== RHTO_07625 mRNA stability protein, Rhodotorula toruloides ==

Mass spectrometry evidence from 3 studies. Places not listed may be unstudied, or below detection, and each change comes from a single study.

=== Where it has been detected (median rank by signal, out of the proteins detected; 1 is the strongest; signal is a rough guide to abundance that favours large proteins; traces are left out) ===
cultured cells | #960 of 2600 (2 studies, 800 to 1100)

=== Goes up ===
Rhodotorula toruloides CBS 14 cells grown in batch bioreactor cultures under nitrogen limitation; xylose vs glucose as sole carbon source: 1.7× (n=3)
Rhodotorula toruloides cells grown on xylose in batch bioreactors; 120 h stationary phase vs 48 h exponential phase: 4.4× (n=3)
Rhodotorula toruloides cells grown on xylose in batch bioreactors; 168 h late stationary phase vs 48 h exponential phase: 5.7× (n=3)
Rhodotorula toruloides CCT 7815 cells grown in batch bioreactors in chemically defined mineral medium; nitrogen-limited phase vs exponential phase, on xylose: 20× (n=2)